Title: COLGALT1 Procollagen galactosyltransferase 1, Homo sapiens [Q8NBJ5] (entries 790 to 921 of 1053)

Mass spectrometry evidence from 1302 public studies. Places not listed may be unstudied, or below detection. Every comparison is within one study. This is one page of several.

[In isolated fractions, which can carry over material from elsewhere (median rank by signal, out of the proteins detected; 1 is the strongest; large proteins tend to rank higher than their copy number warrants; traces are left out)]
* IMR-90 cells, insoluble fraction; rank 950 of 7300 (1 study)
* HCT116 cells, nucleus; rank 780 of 4700 (1 study)
* foreskin fibroblasts, cytoplasm; rank 870 of 5900 (1 study)
* NLF cells, plasma membrane; rank 750 of 4300 (1 study)
* A549 cells, early endosomes (Homo sapiens with Influenza A virus); rank 1000 of 7400 (1 study)
* SK-N-BE(2)-C cells, plasma membrane; rank 850 of 4900 (1 study)
* RKO cells, culture medium; rank 570 of 2200 (1 study)
* MDA-MB-231 cells, culture medium; rank 620 of 2500 (2 studies, 430 to 800)
* NBL-S cells, plasma membrane; rank 870 of 4800 (1 study)
* retinal pigment epithelium, mitochondria-enriched fraction; rank 810 of 4100 (1 study)
* K562 cells, NP-40-soluble fraction; rank 940 of 5400 (1 study)
* vascular smooth muscle cells, extracellular vesicles; rank 800 of 3900 (1 study)
* HEK293T cells, mitochondria; rank 680 of 2700 (1 study)
* KG-1a cells, SMA-resistant membranes; rank 670 of 2700 (1 study)
* TOM-1 cells, cell surface; rank 640 of 2300 (1 study)
* kidney organoids, cellular fraction; rank 860 of 4100 (1 study)
* liver, RIPA-soluble fraction; rank 640 of 2200 (1 study)
* NCCIT cells, membranes; rank 790 of 3400 (1 study)
* ASC52telo cells, extracellular vesicles; rank 830 of 3700 (1 study)
* A549 cells, late endosomes (Homo sapiens with Influenza A virus); rank 1200 of 7200 (1 study)
* BEAS-2B cells, cytoplasm; rank 890 of 3800 (1 study)
* SH-SY5Y cells, cell surface; rank 690 of 2300 (1 study)
* HEK293F cells, cytoplasm; rank 1100 of 5700 (1 study)
* MOLM-14 cells, extracellular vesicles; rank 800 of 2800 (1 study)
* L363 cells, cell surface; rank 830 of 3000 (1 study)
* 16HBE14o- cells, microvesicles; rank 940 of 3800 (1 study)
* HBEC34-KT cells, culture medium; rank 1100 of 5000 (1 study)
* PC-3 cells, extracellular vesicles; rank 980 of 3600 (1 study)
* cancer-associated fibroblasts, culture medium; rank 1100 of 4100 (1 study)
* HCT116 cells, membranes; rank 1100 of 3800 (1 study)
* SK-N-AS cells, plasma membrane; rank 1100 of 4400 (1 study)
* NB-EBC1 cells, plasma membrane; rank 1300 of 5000 (1 study)
* liver, microsomes; rank 1100 of 3800 (1 study)
* Huh7 cells, cytoplasm; rank 1400 of 5700 (1 study)
* neuroblastoma xenograft, plasma membrane; rank 1200 of 4000 (1 study)
* pancreatic cancer cell lines, culture medium; rank 1200 of 4100 (1 study)
* RPE1 cells, chromatin; rank 1300 of 4600 (1 study)

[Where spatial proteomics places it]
* endoplasmic reticulum; U2OS cells, Flp-In 293 cells, MRC-5 cells, fibroblasts, HFFF2 cells, liver, HEK293 cells, SGBS adipocytes, THP-1 cells, iNeurons, A549 cells

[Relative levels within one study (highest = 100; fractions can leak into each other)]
* central nervous system cancer cell lines 100, thyroid cancer cells 99, pleura cancer cell lines 79, soft tissue cancer cell lines 79, down to haematopoietic and lymphoid cancer cell lines 28
* HBMEC/ciB cells crude membranes 100, hCMEC/D3 cells crude membranes 79, HBMEC/ciB cells plasma membrane 56, hCMEC/D3 cells plasma membrane 47
* BT-549 cells 100, HCC1569 cells 88, HCC70 cells 76, HCC1937 cells 72, down to LCC2 cells 38
* MDA-MB-157 cells 100, BT-20 cells 83, SUM149PT cells 73, HCC1143 cells 72, down to MCF7 cells 37
* BT-549 cells 100, MDA-MB-468 cells 72, MDA-MB-231 cells 69, HCC1937 cells 68, down to MDA-MB-453 cells 41
* Kupffer cells 100, hepatic stellate cells 83, liver sinusoidal endothelial cells 76, hepatocytes 18
* foreskin fibroblasts 100, embryoid bodies 48, induced pluripotent stem cells 29
* HT-29 cells 100, RKO cells 75, induced pluripotent stem cells 38
* foreskin fibroblasts 100, embryoid bodies 64, embryonic stem cells 56
* foreskin fibroblasts 100, embryoid bodies 45, embryonic stem cells 39
* A-498 cells 100, Caki-1 cells 92, ECRF24 cells 89, Caki-2 cells 80, down to ACHN cells 38
* HL-60 cells 100, U-937 cells 85, MOLM-13 cells 78, MV4-11 cells 65, down to SD-1 cells 12
* RPMI-7951 cells 100, G-361 cells 59, A375 cells 57, SH-4 cells 50, down to SK-MEL-1 cells 14
* ALL-PO cells 100, 697 cells 91, Kasumi-2 cells 88, SEM cells 86, down to MN-60 cells 33
* SU.86.86 cells 100, COR-L24 cells 48, TT cells 34, KYSE-270 cells 31
* foreskin fibroblasts 100, 2102Ep cells 36, embryonic stem cells 9
* HFE cells 100, NUGC cells 48, MKN cells 43
* iPSC-derived endothelial cells 100, HUVEC 52, induced pluripotent stem cells 14
* fractions of trophectoderm stem cells: whole 100, nanovesicles 91, extracellular vesicles 36
* CAL-33 cells 100, SK-N-AS cells 75, HEK293T cells 58, Jurkat cells 42
* stromal vascular fraction 100, white adipose tissue 38, adipocytes 28
* SNU-387 cells 100, PH5CH hepatocytes 65, HLF cells 62, PLC/PRF/5 cells 62, down to HuH-1 cells 19
* NCI-H1975 cells 100, LPS141 cells 78, NCI-H2030 cells 67, A431 cells 53, down to Jurkat cells 17
* MIA PaCa-2 cells 100, AsPC-1 cells 55, Panc 10.05 cells 53, SW1990 cells 52, down to PANC-1 cells 31
* SNU-387 cells 100, PH5CH-LTm cells 76, PH5CM-LTb1 cells 76, PH5CH cells 66, down to HuH-1 cells 19
* GIN31 cells 100, GIN8 cells 91, GIN28 cells 60, astrocytes 50
* GIN8 cells membranes 100, GIN31 cells membranes 91, GIN28 cells membranes 59, astrocytes membranes 38
* pancreatic stellate cells 100, PANC-1 and stellate cell co-culture 45, PANC-1 cells 37
* IGROV1 cells 100, SK-OV-3 cells 87, OVSAHO cells 83, A2780 cells 53, down to NIH:OVCAR-3 cells 13
* MCF-12F cells mitochondria 100, MDA-MB-231 cells mitochondria 2, T47D cells mitochondria 1
* NOMO-1 cells 100, MOLM-16 cells 94, K562 cells 49
* BT-549 cells 100, MCF10A cells 54, MDA-MB-231 cells 40
* fractions of HEK293T cells: REEP5-positive ER membrane vesicles 100, microsomes 29, whole 11
* fractions of HEK293T cells: SEC61b-positive ER membrane vesicles 100, microsomes 27, whole 13
* fractions of MDA-MB-231 cells: motile vesicles 100, large extracellular vesicles 62, blebbisomes 43, small extracellular vesicles 30

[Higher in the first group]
* PeS-9 (4 µM, 48 h) vs DMSO vehicle, in human 22Rv1 prostate cancer cells: 1.5x (n=3)
* HSL siRNA knockdown vs control GFP siRNA, in conditioned medium of human adipocytes differentiated in culture from adipose-derived stem cells: 2.2x (n=8)
* osteogenic induction for 14 days vs growth medium (day 0), mock control cells, in human ASC/TERT1 adipose-derived mesenchymal stem cells carrying an empty vector: 1.8x (n=3)
* EBV infection (2 days) vs uninfected, in primary B cells isolated from human peripheral blood and cultured: 1.6x (n=3)
* EBV infection (4 days) vs uninfected, in primary B cells isolated from human peripheral blood and cultured: 2.4x (n=3)
* EBV infection (7 days) vs uninfected, in primary B cells isolated from human peripheral blood and cultured: 2.1x (n=3)
* EBV infection (14 days) vs uninfected, in primary B cells isolated from human peripheral blood and cultured: 2.1x (n=3)
* EBV infection (28 days) vs uninfected, in primary B cells isolated from human peripheral blood and cultured: 2x (n=3)
* 50 µM morphine (24 h) vs untreated, in extracellular vesicles released by primary human brain microvascular endothelial cells grown in culture: 1.6x (n=3)
* BT-549 triple-negative breast cancer cells vs non-tumorigenic MCF-10A cells, in human BT-549 breast cancer cells vs human MCF-10A breast epithelial cells: 1.9x (n=9)
* development group (neonates and infants) vs children and adults, in brain microvessels isolated from post-mortem human cortex: 2.6x (n=10)
* colorectal cancer vs adenoma, in colorectal carcinoma tissue vs colorectal adenoma tissue: 1.5x (n=30)
* colorectal adenocarcinoma vs matched benign colonic mucosa, in colorectal adenocarcinoma tissue of colorectal cancer patients vs colonic mucosa of colorectal cancer patients: 1.7x (n=15)
* 1% O2 vs 20% O2 for 7 days, in primary human coronary artery endothelial cells cultured for 7 days: 2x (n=5)
* FBL knockdown vs scrambled control, 48 h, in cultured human cells: 1.3x (n=3)
* FBL knockdown vs scrambled control, 96 h, in cultured human cells: 1.5x (n=3)
* embryoid bodies vs iPSCs, in embryoid bodies differentiated from human hi12 iPSCs vs human hi12 induced pluripotent stem cells: 1.7x (n=3)
* invasive carcinoma vs FOXJ1-negative epithelium, in laser-microdissected epithelial cells from human fallopian tube lesions and high-grade serous carcinoma: 2.1x (n=6)
* chronic heat stress 39 °C for 4 days vs 37 °C, wild type, in human HEK293T cells: 1.5x (n=3)
* cysteine-free medium vs complete medium (24 h), in human HEK293T cells: 1.5x (n=4)
* 14 days on 2D polystyrene vs day 0, in CD34-positive hematopoietic stem cells from mobilized peripheral blood of healthy donors, expanded in vitro: 1.9x (n=4)
* day 12 of hepatogenic differentiation vs day 0 undifferentiated, in human induced pluripotent stem cells undergoing hepatogenic differentiation: 4.3x (n=4)
* RSL3 vs vehicle (DMSO), in human HT-1080 fibrosarcoma cells: 1.4x (n=3)
* MERS-CoV infection (24 h) vs mock, in human Huh7 hepatoma cells: 1.3x (n=3)
* induced hepatocytes vs iPSCs, both control, in induced hepatocytes differentiated from human iPSCs in culture vs human induced pluripotent stem cells: 2.8x (n=5)
* differentiation time point 10 vs time point 1, in human iPSC-derived NGN2-induced glutamatergic neurons: 2.6x (n=2)
* day 2 vs day 0 of neuronal differentiation, in H9 human embryonic stem cells differentiating into induced neurons by NGN2 induction: 1.6x (n=2)
* day 4 vs day 0 of neuronal differentiation, in H9 human embryonic stem cells differentiating into induced neurons by NGN2 induction: 1.5x (n=2)
* day 6 vs day 0 of neuronal differentiation, in H9 human embryonic stem cells differentiating into induced neurons by NGN2 induction: 1.6x (n=2)
* day 8 vs day 0 of neuronal differentiation, in H9 human embryonic stem cells differentiating into induced neurons by NGN2 induction: 2.7x (n=2); this study has 3 more such comparisons
* ATG12 knockout vs wild type, in human H9 embryonic stem cell-derived induced neurons at day 20 of differentiation: 1.4x (n=4)
* aneurysm tissue without thrombus vs control aorta, in infrarenal abdominal aorta tissue from human adults: 2.7x (n=5)
* lesional psoriasis skin vs healthy control skin, in laser-microdissected inner epidermis (excluding stratum corneum) of human skin biopsies: 1.7x (n=8)
* JC polyomavirus infection (day 14) vs mock infection, in small extracellular vesicles from the supernatant of human iPSC-derived astrocytes: 3.7x (n=4)
* JC polyomavirus infection (day 21) vs mock infection, in small extracellular vesicles from the supernatant of human iPSC-derived astrocytes: 4.7x (n=4)
* JC polyomavirus infection (day 28) vs mock infection, in small extracellular vesicles from the supernatant of human iPSC-derived astrocytes: 7.8x (n=4)
* day 60 vs day 5 of maturation, cTnC D65A mutant, in human iPSC-derived cardiomyocytes: 1.9x (n=3)
* iPSC-derived endothelial cells (day 21) vs undifferentiated iPSCs, in human iPSC-derived endothelial cells vs human induced pluripotent stem cells: 7.4x (n=3)
* day 17 of differentiation vs day 0, in human induced pluripotent stem cells differentiated into keratinocytes in culture: 2.1x (n=5)
* day 3 vs day 0 of doxycycline-induced NGN3 differentiation, in human NGN3-inducible iPSC-derived neurons (NGN3m line) differentiated in culture: 2.3x (n=3)
* day 5 vs day 0 of doxycycline-induced NGN3 differentiation, in human NGN3-inducible iPSC-derived neurons (NGN3m line) differentiated in culture: 3.2x (n=3)
* day 4 of differentiation vs day 0 iPSCs, in human Ff-I01 iPSCs differentiated into hepatocyte-like cells in 2D culture: 1.7x (n=2)
* day 7 of differentiation vs day 0 iPSCs, in human Ff-I01 iPSCs differentiated into hepatocyte-like cells in 2D culture: 1.9x (n=3)
* day 9 of differentiation vs day 0 iPSCs, in human Ff-I01 iPSCs differentiated into hepatocyte-like cells in 2D culture: 2x (n=3)
* day 11 of differentiation vs day 0 iPSCs, in human Ff-I01 iPSCs differentiated into hepatocyte-like cells in 2D culture: 3.9x (n=3); this study has 3 more such comparisons
* hepatocellular carcinoma tumor vs adjacent non-tumor tissue, in liver tissue from patients with hepatocellular carcinoma: 1.7x (n=124)
* hepatocellular carcinoma tumor vs adjacent non-tumorous liver, in immune cell-depleted cell pellets (tumor, hepatocyte and stromal cells) from liver tissue of patients with hepatocellular carcinoma: 2.2x (n=29)
* squamous cell carcinoma vs adenocarcinoma, in primary non-small cell lung tumours from patients: 1.7x (n=24)
* M1 macrophages vs monocytes, in monocyte-derived myeloid cells from healthy human blood donors vs monocytes from healthy human blood donors: 2.1x (n=3)
* M2 macrophages vs monocytes, in monocyte-derived myeloid cells from healthy human blood donors vs monocytes from healthy human blood donors: 2x (n=3)
* TGF-β1 (10 days) vs untreated, in human MCF10A cells: 1.4x (n=2)
* palbociclib (7 days) vs DMSO, in serum-containing medium, in human MDA-MB-231 breast cancer cells: 1.5x (n=2)
* palbociclib (7 days) vs DMSO, serum-free medium for the last 24 h, in human MDA-MB-231 breast cancer cells: 1.6x (n=3)
* day 21 neural stem cells vs day 0 iPSCs, in 3D neural stem cell spheroids derived from human SBAD2 iPSCs by neural induction vs human SBAD2 induced pluripotent stem cells: 2.3x (n=5)
* acinar cell carcinoma vs normal, in formalin-fixed paraffin-embedded pancreas tissue from people: 4.2x (n=9)
* pancreatoblastoma vs normal, in formalin-fixed paraffin-embedded pancreas tissue from people: 4.9x (n=9)
* pancreatic ductal adenocarcinoma vs normal, in formalin-fixed paraffin-embedded pancreas tissue from people: 14x (n=9)
* 500 nM brequinar (7 days) vs DMSO, in human PaTu-8902 pancreatic cancer cells: 1.5x (n=3)
* 5 uM brequinar (7 days) vs DMSO, in human PaTu-8902 pancreatic cancer cells: 1.3x (n=3)